PP_0088 – Luciferase-like monooxygenase in Pseudomonas putida [Q88RP1]

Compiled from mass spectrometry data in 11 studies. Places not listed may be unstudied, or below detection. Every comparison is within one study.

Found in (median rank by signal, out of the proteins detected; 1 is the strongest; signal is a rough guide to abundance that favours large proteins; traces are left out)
- cultured cells [no. 1200 of 2000 (11 studies, middle half 1000 to 1300)]

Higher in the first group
- p-coumarate added to D-alanine and L-malate vs D-alanine and L-malate alone [engineered Pseudomonas putida KT2440 strain grown in M9 minimal medium]: 1.7x (n=3)
- isoprenol vs no isoprenol [Pseudomonas putida KT2440 strain HGL0640 cultured in M9 glucose medium]: 1.9x (n=3)

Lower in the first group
- fleQ deletion vs parent strain [engineered Pseudomonas putida KT2440 strain 2162 cells]: 4.6x (n=4)
- gacA deletion vs parent strain [engineered Pseudomonas putida KT2440 strain 2162 cells]: 9.9x (n=4)
- CRISPRi PP_0368+PP_0528+PP_0812 vs control strain [Pseudomonas putida KT2440 CRISPRi strains engineered for isoprenol production]: 1.7x (n=3)
- CRISPRi PP_0368+PP_0751+PP_0812 vs control strain [Pseudomonas putida KT2440 CRISPRi strains engineered for isoprenol production]: 1.6x (n=3)
- CRISPRi PP_0368+PP_0812+PP_4189 vs control strain [Pseudomonas putida KT2440 CRISPRi strains engineered for isoprenol production]: 1.5x (n=3)
- CRISPRi PP_0751+PP_1317 vs control strain [Pseudomonas putida KT2440 CRISPRi strains engineered for isoprenol production]: 1.8x (n=3); this study has 4 more such comparisons
- 50 uM PQQ vs DMSO, start-phase culture [Pseudomonas putida KT2440 cells]: 1.9x (n=4)